**Canis lupus PLIN3 (Perilipin) [E2R125]**

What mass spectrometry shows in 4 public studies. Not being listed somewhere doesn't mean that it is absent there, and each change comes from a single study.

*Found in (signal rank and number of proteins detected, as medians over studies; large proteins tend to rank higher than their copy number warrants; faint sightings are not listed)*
• endothelial colony-forming cells: no. 1200 of 7200 (1 study)
• mammary tumor: no. 670 of 2000 (1 study)

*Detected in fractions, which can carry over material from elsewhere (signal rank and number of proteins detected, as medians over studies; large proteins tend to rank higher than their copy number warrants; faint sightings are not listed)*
• duodenum, mucus: no. 480 of 3300 (1 study)
• jejunum, mucus: no. 520 of 3500 (1 study)
• distal colon, mucus: no. 750 of 3600 (1 study)
• ileum, mucus: no. 930 of 3100 (1 study)

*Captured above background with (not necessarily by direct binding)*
• Pals1-APEX2-EGFP with H2O2 (0 min) vs no-peroxide control, in streptavidin pull-downs of APEX2 proximity-labelled proteins from MDCK-II cells: 6.7-fold (n=3)
• Pals1-APEX2-EGFP (0 min) vs NES-APEX2 control, in streptavidin pull-downs of APEX2 proximity-labelled proteins from MDCK-II cells: 2.5-fold (n=4)